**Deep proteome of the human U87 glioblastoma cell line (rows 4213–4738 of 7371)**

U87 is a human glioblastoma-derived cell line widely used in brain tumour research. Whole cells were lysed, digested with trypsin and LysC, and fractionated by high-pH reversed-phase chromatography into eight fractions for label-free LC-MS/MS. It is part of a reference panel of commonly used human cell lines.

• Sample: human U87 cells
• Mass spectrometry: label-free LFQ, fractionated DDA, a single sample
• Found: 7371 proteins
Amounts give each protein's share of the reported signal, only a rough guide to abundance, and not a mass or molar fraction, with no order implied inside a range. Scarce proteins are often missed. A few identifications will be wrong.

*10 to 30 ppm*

| symbol | protein |
| --- | --- |
| A8K8U3 | Calcium-transporting ATPase |
| AACS | Acetoacetyl-CoA synthetase |
| AASS | Alpha-aminoadipic semialdehyde synthase, mitochondrial |
| ABHD6 | Monoacylglycerol lipase ABHD6 |
| ACBD6 | Acyl-CoA-binding domain-containing protein 6 |
| ACTR8 | Actin-related protein 8 |
| ACYP2 | Acylphosphatase-2 |
| ADD2 | Beta-adducin |
| AIFM2 | Ferroptosis suppressor protein 1 |
| AKT1 | RAC-alpha serine/threonine-protein kinase |
| ANK1 | Ankyrin-1 |
| ANKRD44 | Serine/threonine-protein phosphatase 6 regulatory ankyrin repeat subunit B |
| ANKZF1 | tRNA endonuclease ANKZF1 |
| AP1S2 | AP-1 complex subunit sigma-2 |
| APTX | Aprataxin |
| ARHGAP18 | Rho GTPase-activating protein 18 |
| ARHGAP22 | Rho GTPase-activating protein 22 |
| ARHGAP29 | Rho GTPase-activating protein 29 |
| ARIH2 | E3 ubiquitin-protein ligase ARIH2 |
| ATF7IP | Activating transcription factor 7-interacting protein 1 |
| ATG2A | Autophagy-related protein 2 homolog A |
| ATG4B | Cysteine protease ATG4B |
| ATL1 | Atlastin-1 |
| ATP6V0A2 | V-type proton ATPase 116 kDa subunit a 2 |
| ATPAF1 | ATP synthase mitochondrial F1 complex assembly factor 1 |
| ATXN3 | Ataxin-3 |
| AURKB | Aurora kinase B |
| AZI1 | 5-azacytidine induced 1 |
| B7Z532 | 60 kDa heat shock protein, mitochondrial |
| BACC1 | BPTF-associated chromatin complex component 1 |
| BAD | Bcl2-associated agonist of cell death |
| BCKDK | Branched-chain alpha-ketoacid dehydrogenase kinase |
| BCL2L1 | Bcl-2-like protein 1 |
| BCL2L12 | Bcl-2-like protein 12 |
| BCL7B | B-cell CLL/lymphoma 7 protein family member B |
| BCR | Breakpoint cluster region protein |
| BECN1 | Beclin-1 |
| BET1L | BET1-like protein |
| BLOC1S1 | Biogenesis of lysosome-related organelles complex 1 subunit 1 |
| BLOC1S3 | Biogenesis of lysosome-related organelles complex 1 subunit 3 |
| BLOC1S4 | Biogenesis of lysosome-related organelles complex 1 subunit 4 |
| BORCS7 | BLOC-1-related complex subunit 7 |
| BUD31 | Protein BUD31 homolog |
| C1GALT1 | Glycoprotein-N-acetylgalactosamine 3-beta-galactosyltransferase 1 |
| C2 | Complement C2 |
| C2CD2 | C2 domain-containing protein 2 |
| C3 | Complement C3 |
| C3UMV2 | EWSR1/NFATC2 fusion protein |
| C6orf120 | UPF0669 protein C6orf120 |
| CACTIN | Splicing factor Cactin |
| CADPS | Calcium-dependent secretion activator 1 |
| CAMKK1 | Calcium/calmodulin-dependent protein kinase kinase 1 |
| CAPS | Calcyphosin |
| CARNMT1 | Carnosine N-methyltransferase |
| CASP4 | Caspase-4 |
| CASP7 | Caspase-7 |
| CCDC97 | Coiled-coil domain-containing protein 97 |
| CCM2 | Cerebral cavernous malformations 2 protein |
| CCNA2 | Cyclin-A2 |
| CCNH | Cyclin-H |
| CD46 | Membrane cofactor protein |
| CDC16 | Cell division cycle protein 16 homolog |
| CDC37L1 | Hsp90 co-chaperone Cdc37-like 1 |
| CDCA8 | Borealin |
| CDK13 | Cyclin-dependent kinase 13 |
| CENPC | Centromere protein C |
| CFAP298 | Cilia- and flagella-associated protein 298 |
| CFAP36 | Cilia- and flagella-associated protein 36 |
| CHAC2 | Glutathione-specific gamma-glutamylcyclotransferase 2 |
| CHCHD1 | Small ribosomal subunit protein mS37 |
| CHD5 | Chromodomain-helicase-DNA-binding protein 5 |
| CHD8 | Chromodomain-helicase-DNA-binding protein 8 |
| CHRAC1 | Chromatin accessibility complex protein 1 |
| CHTOP | Chromatin target of PRMT1 protein |
| CIAO2A | Cytosolic iron-sulfur assembly component 2A |
| CLDND1 | Claudin domain-containing protein 1 |
| CNOT4 |  |
| CNTNAP5 | Contactin-associated protein-like 5 |
| CNTRL | Centriolin |
| COA7 | Cytochrome c oxidase assembly factor 7 |
| COIL | Coilin |
| COMMD1 | COMM domain-containing protein 1 |
| COMMD2 | COMM domain-containing protein 2 |
| COPRS | Coordinator of PRMT5 and differentiation stimulator |
| COPZ2 | Coatomer subunit zeta-2 |
| COQ6 | Ubiquinone biosynthesis monooxygenase COQ6, mitochondrial |
| CPNE2 | Copine-2 |
| CPSF4 | Cleavage and polyadenylation specificity factor subunit 4 |
| CREBBP | CREB-binding protein |
| CRYBG2 | Beta/gamma crystallin domain-containing protein 2 |
| CRYZL1 | Quinone oxidoreductase-like protein 1 |
| CSNK1G3 | Casein kinase I isoform gamma-3 |
| CTDSPL2 | CTD small phosphatase-like protein 2 |
| CTNNAL1 | Alpha-catulin |
| CUTC | Copper homeostasis protein cutC homolog |
| CWC15 | Spliceosome-associated protein CWC15 homolog |
| CXorf38 | Uncharacterized protein CXorf38 |
| CYBC1 | Cytochrome b-245 chaperone 1 |
| DCP1B | mRNA-decapping enzyme 1B |
| DCUN1D3 | DCN1-like protein 3 |
| DDAH1 | N(G),N(G)-dimethylarginine dimethylaminohydrolase 1 |
| DDHD1 | Phospholipase DDHD1 |
| DDX55 | ATP-dependent RNA helicase DDX55 |
| DMAC1 | Distal membrane-arm assembly complex protein 1 |
| DNAJC16 | DnaJ homolog subfamily C member 16 |
| DOCK1 | Dedicator of cytokinesis protein 1 |
| DPH1 | 2-(3-amino-3-carboxypropyl)histidine synthase subunit 1 |
| DPYSL4 | Dihydropyrimidinase-related protein 4 |
| DRAP1 | Dr1-associated corepressor |
| DSC1 | Desmocollin-1 |
| DTWD1 | tRNA-uridine aminocarboxypropyltransferase 1 |
| DUSP12 | Dual specificity protein phosphatase 12 |
| DUSP23 | Dual specificity protein phosphatase 23 |
| DYNLT1 | Dynein light chain Tctex-type 1 |
| DYRK1A | Dual specificity tyrosine-phosphorylation-regulated kinase 1A |
| E2k | Dihydrolipoyllysine-residue succinyltransferase component of 2-oxoglutarate dehydrogenase complex, mitochondrial |
| EED | Polycomb protein EED |
| EHMT2 | Histone-lysine N-methyltransferase EHMT2 |
| ELL | RNA polymerase II elongation factor ELL |
| ELP5 | Elongator complex protein 5 |
| EPG5 | Ectopic P granules protein 5 homolog |
| EPHB2 | Ephrin type-B receptor 2 |
| ERCC1 | DNA excision repair protein ERCC-1 |
| ERI1 | 3'-5' exoribonuclease 1 |
| ERVK3-1 | Endogenous retrovirus group K3 member 1 |
| EXOG | Nuclease EXOG, mitochondrial |
| FADD | FAS-associated death domain protein |
| FADS1 | Acyl-CoA (8-3)-desaturase |
| FAM120C | Constitutive coactivator of PPAR-gamma-like protein 2 |
| FAM32A | Protein FAM32A |
| FAM98C | Protein FAM98C |
| FBXL18 | F-box/LRR-repeat protein 18 |
| FBXL8 | F-box/LRR-repeat protein 8 |
| FBXO7 | F-box only protein 7 |
| FDX1 | Adrenodoxin, mitochondrial |
| FIS1 | Mitochondrial fission 1 protein |
| FNBP1 | Formin-binding protein 1 |
| FUCA2 | Plasma alpha-L-fucosidase |
| FUNDC2 | FUN14 domain-containing protein 2 |
| GAA | Lysosomal alpha-glucosidase |
| GDAP1 | Ganglioside-induced differentiation-associated protein 1 |
| GGPS1 | Geranylgeranyl pyrophosphate synthase |
| GINS2 | DNA replication complex GINS protein PSF2 |
| GLA | Alpha-galactosidase A |
| GLE1 | mRNA export factor GLE1 |
| GLMN | Glomulin |
| GM2A | Ganglioside GM2 activator |
| GNG2 | Guanine nucleotide-binding protein G(I)/G(S)/G(O) subunit gamma-2 |
| GNL3L | Guanine nucleotide-binding protein-like 3-like protein |
| GNPAT | Dihydroxyacetone phosphate acyltransferase |
| GOLM2 | Protein GOLM2 |
| GOLPH3L | Golgi phosphoprotein 3-like |
| GPALPP1 | GPALPP motifs-containing protein 1 |
| GPR89B/GPR89A | Golgi pH regulator B |
| GSPT2 | Eukaryotic peptide chain release factor GTP-binding subunit ERF3B |
| GTF2A1 | Transcription initiation factor IIA subunit 1 |
| GTF2H1 | General transcription factor IIH subunit 1 |
| GTPBP3 | 5-taurinomethyluridine-[tRNA] synthase subunit GTPB3, mitochondrial |
| GTPBP6 | Putative GTP-binding protein 6 |
| GXYLT1 | Glucoside xylosyltransferase 1 |
| H3-3A/H3-5 | Histone H3.3 |
| H7C0C1 | ATP synthase peripheral stalk subunit OSCP, mitochondrial |
| HARS2 | Histidine--tRNA ligase, mitochondrial |
| HAUS6 | HAUS augmin-like complex subunit 6 |
| HDAC3 | Histone deacetylase 3 |
| HDAC6 | Protein deacetylase HDAC6 |
| HDDC3 | Guanosine-3',5'-bis(diphosphate) 3'-pyrophosphohydrolase MESH1 |
| HEATR5B | HEAT repeat-containing protein 5B |
| HECTD4 | Probable E3 ubiquitin-protein ligase HECTD4 |
| HIF1AN | Hypoxia-inducible factor 1-alpha inhibitor |
| HLCS | Biotin--protein ligase |
| HMGN2 | Non-histone chromosomal protein HMG-17 |
| HMGN5 | High mobility group nucleosome-binding domain-containing protein 5 |
| HOOK1 | Protein Hook homolog 1 |
| HRAS | GTPase HRas |
| HUS1 | Checkpoint protein HUS1 |
| IFI35 | Interferon-induced 35 kDa protein |
| IFT74 | Intraflagellar transport protein 74 homolog |
| INCENP | Inner centromere protein |
| INPP5K | Inositol polyphosphate 5-phosphatase K |
| INTS14 | Integrator complex subunit 14 |
| INTS6 | Integrator complex subunit 6 |
| INTS9 | Integrator complex subunit 9 |
| IPO13 | Importin-13 |
| ITGB5 | Integrin beta-5 |
| ITM2B | Integral membrane protein 2B |
| ITPK1 | Inositol-tetrakisphosphate 1-kinase |
| ITPKA | Inositol-trisphosphate 3-kinase A |
| ITPR2 | Inositol 1,4,5-trisphosphate-gated calcium channel ITPR2 |
| ITSN2 | Intersectin-2 |
| JPH1 | Junctophilin-1 |
| JUN | Transcription factor Jun |
| KAT7 | Histone acetyltransferase KAT7 |
| KATNA1 | Katanin p60 ATPase-containing subunit A1 |
| KATNB1 | Katanin p80 WD40 repeat-containing subunit B1 |
| KCMF1 | E3 ubiquitin-protein ligase KCMF1 |
| KCNMA1 | Calcium-activated potassium channel subunit alpha-1 |
| KCTD5 | BTB/POZ domain-containing protein KCTD5 |
| KDM2A | Lysine-specific demethylase 2A |
| KHDRBS3 | KH domain-containing, RNA-binding, signal transduction-associated protein 3 |
| KIAA0319L | Dyslexia-associated protein KIAA0319-like protein |
| KIAA1143 | Uncharacterized protein KIAA1143 |
| KIF13A | Kinesin-like protein KIF13A |
| KIFC1 | Kinesin-like protein KIFC1 |
| KLHDC4 | Kelch domain-containing protein 4 |
| LAMTOR2 | Ragulator complex protein LAMTOR2 |
| LAMTOR4 | Ragulator complex protein LAMTOR4 |
| LDAH | Lipid droplet-associated hydrolase |
| LENG1 | Leukocyte receptor cluster member 1 |
| LGMN | Legumain |
| LPCAT3 | Lysophospholipid acyltransferase 5 |
| LRCH1 | Leucine-rich repeat and calponin homology domain-containing protein 1 |
| LRCH4 | Leucine-rich repeat and calponin homology domain-containing protein 4 |
| LRP8 | Low-density lipoprotein receptor-related protein 8 |
| LRRC41 | Leucine-rich repeat-containing protein 41 |
| LRRC8E | Volume-regulated anion channel subunit LRRC8E |
| LYRM4 | LYR motif-containing protein 4 |
| LYRM7 | Complex III assembly factor LYRM7 |
| MADD | MAP kinase-activating death domain protein |
| MAP3K2 | Mitogen-activated protein kinase kinase kinase 2 |
| MAP4K3 | Mitogen-activated protein kinase kinase kinase kinase 3 |
| MAPK8 | Mitogen-activated protein kinase |
| MCC | Colorectal mutant cancer protein |
| MED16 | Mediator of RNA polymerase II transcription subunit 16 |
| MED24 | Mediator of RNA polymerase II transcription subunit 24 |
| MED25 | Mediator of RNA polymerase II transcription subunit 25 |
| METTL2B | tRNA N(3)-cytidine methyltransferase METTL2B |
| METTL5 | rRNA N(6)-adenosine-methyltransferase METTL5 |
| MFN1 | Mitofusin-1 |
| MFSD10 | Major facilitator superfamily domain-containing protein 10 |
| MIDEAS | Mitotic deacetylase-associated SANT domain protein |
| MIER1 | Mesoderm induction early response protein 1 |
| MLLT1 | Protein ENL |
| MLST8 | Target of rapamycin complex subunit LST8 |
| MON1B | Vacuolar fusion protein MON1 homolog B |
| MORC2 | ATPase MORC2 |
| MOSPD2 | Motile sperm domain-containing protein 2 |
| MPHOSPH6 | M-phase phosphoprotein 6 |
| MPHOSPH8 | M-phase phosphoprotein 8 |
| MROH1 | Maestro heat-like repeat-containing protein family member 1 |
| MRPL10 | Large ribosomal subunit protein uL10m |
| MRPL2 | Large ribosomal subunit protein uL2m |
| MRPL21 | Large ribosomal subunit protein bL21m |
| MRPS18C | Small ribosomal subunit protein bS18m |
| MSMO1 | Methylsterol monooxygenase 1 |
| MTG1 | Mitochondrial GTPase 1 |
| MTMR6 | Phosphatidylinositol-3,5-bisphosphate 3-phosphatase MTMR6 |
| MTMR9 | Myotubularin-related protein 9 |
| MZT2B | Mitotic-spindle organizing protein 2B |
| NAA16 | N-alpha-acetyltransferase 16, NatA auxiliary subunit |
| NAT14 | Probable N-acetyltransferase 14 |
| NECTIN3 | Nectin-3 |
| NFKBIB | NF-kappa-B inhibitor beta |
| NFX1 | Transcriptional repressor NF-X1 |
| NFYC | Nuclear transcription factor Y subunit gamma |
| NGLY1 | Peptide-N(4)-(N-acetyl-beta-glucosaminyl)asparagine amidase |
| NHEJ1 | Non-homologous end-joining factor 1 |
| NHS | Actin remodeling regulator NHS |
| NHSL3 | NHS-like protein 3 |
| NISCH | Nischarin |
| NME7 | Nucleoside diphosphate kinase homolog 7 |
| NOP10 | H/ACA ribonucleoprotein complex subunit 3 |
| NOP53 | Ribosome biogenesis protein NOP53 |
| NPEPL1 | Probable aminopeptidase NPEPL1 |
| NSD3 | Histone-lysine N-methyltransferase NSD3 |
| NSMCE3 | Non-structural maintenance of chromosomes element 3 homolog |
| NSRP1 | Nuclear speckle splicing regulatory protein 1 |
| NT5DC3 | 5'-nucleotidase domain-containing protein 3 |
| NUDT16 | U8 snoRNA-decapping enzyme |
| NUDT16L1 | Tudor-interacting repair regulator protein |
| NUDT4 | Diphosphoinositol polyphosphate phosphohydrolase 2 |
| NUDT8 | Mitochondrial coenzyme A diphosphatase NUDT8 |
| OASL | 2'-5'-oligoadenylate synthase-like protein |
| OSGEPL1 | tRNA N6-adenosine threonylcarbamoyltransferase, mitochondrial |
| OTULIN | Ubiquitin thioesterase otulin |
| OXSM | 3-oxoacyl-[acyl-carrier-protein] synthase, mitochondrial |
| PAXX | Protein PAXX |
| PBXIP1 | Pre-B-cell leukemia transcription factor-interacting protein 1 |
| PCGF6 | Polycomb group RING finger protein 6 |
| PDZD11 | PDZ domain-containing protein 11 |
| Pe7Fe14 | non-specific protein-tyrosine kinase |
| PI4KB | Phosphatidylinositol 4-kinase beta |
| PIK3CD | Phosphatidylinositol 4,5-bisphosphate 3-kinase catalytic subunit delta isoform |
| PIP4P1 | Type 1 phosphatidylinositol 4,5-bisphosphate 4-phosphatase |
| pk | Protein kinase |
| PLA2G4A | Cytosolic phospholipase A2 |
| PLAU | Urokinase-type plasminogen activator |
| PLCL2 | Inactive phospholipase C-like protein 2 |
| PLEKHM2 | Pleckstrin homology domain-containing family M member 2 |
| PLXND1 | Plexin-D1 |
| PNKD | Probable thioesterase PNKD |
| POLR2D | DNA-directed RNA polymerase II subunit RPB4 |
| POLR2K | DNA-directed RNA polymerases I, II, and III subunit RPABC4 |
| POLR3A | DNA-directed RNA polymerase III subunit RPC1 |
| POLR3D | DNA-directed RNA polymerase III subunit RPC4 |
| POP7 | Ribonuclease P protein subunit p20 |
| PPCS | Phosphopantothenate--cysteine ligase |
| PPHLN1 | Periphilin 1 |
| PPOX | Protoporphyrinogen oxidase |
| PRCC | Proline-rich protein PRCC |
| PRKD2 | Serine/threonine-protein kinase D2 |
| PRKG1 | cGMP-dependent protein kinase 1 |
| PRPF18 | Pre-mRNA-splicing factor 18 |
| PRRX1 | Paired mesoderm homeobox protein 1 |
| PSEN1 | Presenilin-1 |
| PSMB10 | Proteasome subunit beta type-10 |
| PSMG3 | Proteasome assembly chaperone 3 |
| PTER | N-acetyltaurine hydrolase |
| PTPN9 | Tyrosine-protein phosphatase non-receptor type 9 |
| RAB22A | Ras-related protein Rab-22A |
| RAB3D | Ras-related protein Rab-3D |
| RABL3 | Rab-like protein 3 |
| RANBP10 | Ran-binding protein 10 |
| RARS2 | Probable arginine--tRNA ligase, mitochondrial |
| RBBP5 | Retinoblastoma-binding protein 5 |
| RBBP9 | Serine hydrolase RBBP9 |
| RBMS1 | RNA-binding motif, single-stranded-interacting protein 1 |
| REEP3 | Receptor expression-enhancing protein 3 |
| RELL1 | RELT-like protein 1 |
| RETREG2 | Reticulophagy regulator 2 |
| REXO4 | RNA exonuclease 4 |
| RFT1 | Man(5)GlcNAc(2)-PP-dolichol translocation protein RFT1 |
| RFX5 | DNA-binding protein RFX5 |
| RNF14 | E3 ubiquitin-protein ligase RNF14 |
| RNF170 | E3 ubiquitin-protein ligase RNF170 |
| RNF25 | E3 ubiquitin-protein ligase RNF25 |
| ROMO1 | Reactive oxygen species modulator 1 |
| RP2 | Protein XRP2 |
| RPP25L | Ribonuclease P protein subunit p25-like protein |
| RPS6KB1 | Ribosomal protein S6 kinase beta-1 |
| RPUSD3 | Mitochondrial mRNA pseudouridine synthase RPUSD3 |
| RSL24D1 | Probable ribosome biogenesis protein RLP24 |
| RUFY3 | Protein RUFY3 |
| SACS | Sacsin |
| SALL1 | Sal-like protein 1 |
| SAMD4B | Protein Smaug homolog 2 |
| SARS2 | Serine--tRNA ligase, mitochondrial |
| SBF1 | Myotubularin-related protein 5 |
| SELENOO | Protein adenylyltransferase SelO, mitochondrial |
| SELENOT | Thioredoxin reductase-like selenoprotein T |
| SIPA1 | Signal-induced proliferation-associated protein 1 |
| SIRT2 | NAD-dependent protein deacetylase sirtuin-2 |
| SLC25A25 | Mitochondrial adenyl nucleotide antiporter SLC25A25 |
| SLC39A10 | Zinc transporter ZIP10 |
| SLC44A1 | Choline transporter-like protein 1 |
| SMARCAD1 | SWI/SNF-related matrix-associated actin-dependent regulator of chromatin subfamily A containing DEAD/H box 1 |
| SMG6 | Telomerase-binding protein EST1A |
| SMIM12 | Small integral membrane protein 12 |
| SMURF2 | E3 ubiquitin-protein ligase SMURF2 |
| SMYD2 | N-lysine methyltransferase SMYD2 |
| SNCA | Alpha-synuclein |
| SNUPN | Snurportin-1 |
| SNX21 | Sorting nexin-21 |
| SNX7 | Sorting nexin-7 |
| SP3 | Transcription factor Sp3 |
| SPG21 | Maspardin |
| SSH3 | Protein phosphatase Slingshot homolog 3 |
| SSR3 | Translocon-associated protein subunit gamma |
| STAG1 | Cohesin subunit SA-1 |
| STARD3NL | STARD3 N-terminal-like protein |
| STK38 | Serine/threonine-protein kinase 38 |
| STK38L | Serine/threonine-protein kinase 38-like |
| STX18 | Syntaxin-18 |
| STX2 | Syntaxin-2 |
| STX3 | Syntaxin-3 |
| STX6 | Syntaxin-6 |
| SV2A | Synaptic vesicle glycoprotein 2A |
| TAF4 | Transcription initiation factor TFIID subunit 4 |
| TAF7 | Transcription initiation factor TFIID subunit 7 |
| TANGO6 | Transport and Golgi organization protein 6 homolog |
| TAP2 | Antigen peptide transporter 2 |
| TAPT1 | Transmembrane anterior posterior transformation protein 1 homolog |
| TBC1D10A | TBC1 domain family member 10A |
| TBC1D22A | TBC1 domain family member 22A |
| TBC1D8B | TBC1 domain family member 8B |
| TCP11L1 | T-complex protein 11-like protein 1 |
| TDRD7 | Tudor domain-containing protein 7 |
| TFIP11 | Tuftelin-interacting protein 11 |
| TIMELESS | Protein timeless homolog |
| TIMP1 | Metalloproteinase inhibitor 1 |
| TJAP1 | Tight junction-associated protein 1 |
| TMBIM1 | Protein lifeguard 3 |
| TMED3 | Transmembrane emp24 domain-containing protein 3 |
| TMEM102 | Transmembrane protein 102 |
| TMEM38B | Trimeric intracellular cation channel type B |
| TMEM41A | Transmembrane protein 41A |
| TMEM41B | Transmembrane protein 41B |
| TMEM50A | Transmembrane protein 50A |
| TMEM70 | Transmembrane protein 70, mitochondrial |
| TMEM87B | Transmembrane protein 87B |
| TMSB15A/TMSB15B | Thymosin beta-15A |
| TMT1A | Thiol S-methyltransferase TMT1A |
| TNIP1 | TNFAIP3-interacting protein 1 |
| TOR3A | Torsin-3A |
| TPM2 | Tropomyosin 2 |
| TRAF6 | TNF receptor-associated factor 6 |
| TRAM2 | Translocating chain-associated membrane protein 2 |
| TRAPPC11 | Trafficking protein particle complex subunit 11 |
| TREX1 | Three-prime repair exonuclease 1 |
| TRIM65 | E3 ubiquitin-protein ligase TRIM65 |
| TRMT11 | tRNA (guanine(10)-N(2))-methyltransferase TRMT11 |
| TRMT2A | tRNA (uracil-5-)-methyltransferase homolog A |
| TRMU | Mitochondrial tRNA-specific 2-thiouridylase 1 |
| TSEN2 | tRNA-splicing endonuclease subunit Sen2 |
| TSPYL1 | Testis-specific Y-encoded-like protein 1 |
| TTL | Tubulin--tyrosine ligase |
| TUBAL3 | Tubulin alpha chain-like 3 |
| TUBGCP4 | Gamma-tubulin complex component 4 |
| TYMP | Thymidine phosphorylase |
| UBAC1 | Ubiquitin-associated domain-containing protein 1 |
| UBE2L6 | Ubiquitin/ISG15-conjugating enzyme E2 L6 |
| UBE2Q1 | Ubiquitin-conjugating enzyme E2 Q1 |
| UBL7 | Ubiquitin-like protein 7 |
| UCKL1 | Uridine-cytidine kinase-like 1 |
| UEVLD | Ubiquitin-conjugating enzyme E2 variant 3 |
| UNC5B | Netrin receptor UNC5B |
| UPF3B | Regulator of nonsense transcripts 3B |
| USP13 | Ubiquitin carboxyl-terminal hydrolase 13 |
| USP32 | Ubiquitin carboxyl-terminal hydrolase 32 |
| USP34 | Ubiquitin carboxyl-terminal hydrolase 34 |
| UXT | Protein UXT |
| VAMP2 | Vesicle-associated membrane protein 2 |
| VIRMA | Protein virilizer homolog |
| VPS13D | Intermembrane lipid transfer protein VPS13D |
| VPS26C | Vacuolar protein sorting-associated protein 26C |
| VPS8 | Vacuolar protein sorting-associated protein 8 homolog |
| WARS2 | Tryptophan--tRNA ligase, mitochondrial |
| WASHC3 | WASH complex subunit 3 |
| WDFY2 | WD repeat and FYVE domain-containing protein 2 |
| WDR13 | WDR13 |
| WDR4 | tRNA (guanine-N(7)-)-methyltransferase non-catalytic subunit WDR4 |
| WDR54 | WD repeat-containing protein 54 |
| WDR70 | WD repeat-containing protein 70 |
| WDR81 | WD repeat-containing protein 81 |
| WDR89 | WD repeat-containing protein 89 |
| WFS1 | Wolframin |
| WIPF2 | WAS/WASL-interacting protein family member 2 |
| WIPI2 | WD repeat domain phosphoinositide-interacting protein 2 |
| WWP2 | NEDD4-like E3 ubiquitin-protein ligase WWP2 |
| XPO4 | Exportin-4 |
| YEATS4 | YEATS domain-containing protein 4 |
| YIF1B | Protein YIF1B |
| ZC3H7B | Zinc finger CCCH domain-containing protein 7B |
| ZFP36L2 | mRNA decay activator protein ZFP36L2 |
| ZFYVE1 | Zinc finger FYVE domain-containing protein 1 |
| ZFYVE19 | Abscission/NoCut checkpoint regulator |
| ZNF800 | Zinc finger protein 800 |
| ZWILCH | Protein zwilch homolog |
| ZWINT |  |

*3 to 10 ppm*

| gene | description |
| --- | --- |
| ACAD11 | Acyl-CoA dehydrogenase family member 11 |
| AGPAT3 | 1-acyl-sn-glycerol-3-phosphate acyltransferase gamma |
| ALG13 | UDP-N-acetylglucosamine transferase subunit ALG13 |
| APOBEC3B | DNA dC->dU-editing enzyme APOBEC-3B |
| ARHGEF12 | Rho guanine nucleotide exchange factor 12 |
| ASCC1 | Activating signal cointegrator 1 complex subunit 1 |
| C1orf50 | Uncharacterized protein C1orf50 |
| CAPN5 | Calpain-5 |
| CAV2 | Caveolin-2 |
| CCDC137 | Coiled-coil domain-containing protein 137 |
| CCPG1 | Cell cycle progression protein 1 |
| CDC42EP1 | Cdc42 effector protein 1 |
| CDK5RAP1 | Mitochondrial tRNA methylthiotransferase CDK5RAP1 |
| CDYL | Chromodomain Y-like protein |
| CEPT1 | Choline/ethanolaminephosphotransferase 1 |
| CPEB2 | Cytoplasmic polyadenylation element-binding protein 2 |
| CSNK1D | Casein kinase I isoform delta |
| D7PBN3 | Epithelial splicing regulatory protein 1 |
| DERA | Deoxyribose-phosphate aldolase |
| ELP4 | Elongator complex protein 4 |
| EMSY | BRCA2-interacting transcriptional repressor EMSY |
| ERG28 | Ergosterol biosynthetic protein 28 homolog |
| FHIP1B | FHF complex subunit HOOK-interacting protein 1B |
| GCA | Grancalcin |
| GEMIN2 | Gem-associated protein 2 |
| GGCX | Vitamin K-dependent gamma-carboxylase |
| HDHD2 | Haloacid dehalogenase-like hydrolase domain-containing protein 2 |
| HERC1 | Probable E3 ubiquitin-protein ligase HERC1 |
| HNF4A | Hepatocyte nuclear factor 4-alpha |
| LIG4 | DNA ligase 4 |
| MED8 | Mediator of RNA polymerase II transcription subunit 8 |
| METTL9 | Protein-L-histidine N-pros-methyltransferase |
| MINDY3 | Ubiquitin carboxyl-terminal hydrolase MINDY-3 |
| MLYCD | Malonyl-CoA decarboxylase, mitochondrial |
| MMTAG2 | Multiple myeloma tumor-associated protein 2 |
| MTRES1 | Mitochondrial transcription rescue factor 1 |
| PDZD8 | PDZ domain-containing protein 8 |
| PGGT1B | Geranylgeranyl transferase type-1 subunit beta |
| PIK3CA | Phosphatidylinositol 4,5-bisphosphate 3-kinase catalytic subunit alpha isoform |
| PIP4P2 | Type 2 phosphatidylinositol 4,5-bisphosphate 4-phosphatase |
| PIP5K1A | Phosphatidylinositol 4-phosphate 5-kinase type-1 alpha |
| PLA2G15 | Lysosomal phospholipase A and acyltransferase |
| PNMA1 | Paraneoplastic antigen Ma1 |
| POU2F1 | POU domain, class 2, transcription factor 1 |
| PPP2R3A | Serine/threonine-protein phosphatase 2A regulatory subunit B'' subunit alpha |
| PRKCH | Protein kinase C eta type |
| PRR12 | Proline-rich protein 12 |
| PSMB9 | Proteasome subunit beta type-9 |
| PTDSS2 | Phosphatidylserine synthase 2 |
| RASA3 | Ras GTPase-activating protein 3 |
| RBPMS | RNA-binding protein with multiple splicing |
| REEP4 | Receptor expression-enhancing protein 4 |
| RNASEH2C | Ribonuclease H2 subunit C |
| RTN4IP1 | NAD(P)H oxidoreductase RTN4IP1, mitochondrial |
| SEMA7A | Semaphorin-7A |
| SERF2 | Small EDRK-rich factor 2 |
| SIL1 | Nucleotide exchange factor SIL1 |
| STRIP1 | Striatin-interacting protein 1 |
| TAF9 | Transcription initiation factor TFIID subunit 9 |
| TANK | TRAF family member-associated NF-kappa-B activator |
| TMED8 | Protein TMED8 |
| TMEM259 | Membralin |
| TMEM97 | Sigma intracellular receptor 2 |
| TMX4 | Thioredoxin-related transmembrane protein 4 |
| TP53BP2 | Apoptosis-stimulating of p53 protein 2 |
| TRIM22 | E3 ubiquitin-protein ligase TRIM22 |
| TRIT1 | tRNA dimethylallyltransferase |
| TYW5 | tRNA wybutosine-synthesizing protein 5 |
| UBE2G1 | Ubiquitin-conjugating enzyme E2 G1 |
| UBR2 | E3 ubiquitin-protein ligase UBR2 |
| USE1 | Vesicle transport protein USE1 |
| UXS1 | UDP-glucuronic acid decarboxylase 1 |
| VPS72 | Vacuolar protein sorting-associated protein 72 homolog |
| WASF1 | Actin-binding protein WASF1 |
| YPEL5 | Protein yippee-like 5 |
| YTHDC2 | 3'-5' RNA helicase YTHDC2 |
| ZNF384 | Zinc finger protein 384 |